# Gallus gallus Chromatin target of PRMT1 (CHTOP)

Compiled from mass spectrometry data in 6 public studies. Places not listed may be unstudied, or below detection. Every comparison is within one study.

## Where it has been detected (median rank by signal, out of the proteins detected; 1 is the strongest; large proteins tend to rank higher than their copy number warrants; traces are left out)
- chondrogenic micromass culture — rank 470 of 5900 (1 study)
- DT40 cells — rank 880 of 5100 (2 studies, 380 to 1400)
- midbrain — rank 1000 of 5800 (1 study)
- bursa of Fabricius (Gallus gallus with Reticuloendotheliosis virus) — rank 1200 of 5600 (1 study)
- brain — rank 3000 of 6300 (1 study)

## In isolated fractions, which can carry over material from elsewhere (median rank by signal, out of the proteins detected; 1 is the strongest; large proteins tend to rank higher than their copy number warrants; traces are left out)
- DT40 cells, chromatin — rank 680 of 4200 (1 study)

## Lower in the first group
- chondrogenic micromass cultures from chicken embryonic limb bud chondroprogenitor cells | day 15 vs day 1 of chondrogenic culture | 2.5-fold (n=3)
- chondrogenic micromass cultures from chicken embryonic limb bud chondroprogenitor cells | day 6 vs day 1 of chondrogenic culture | 2.7-fold (n=3)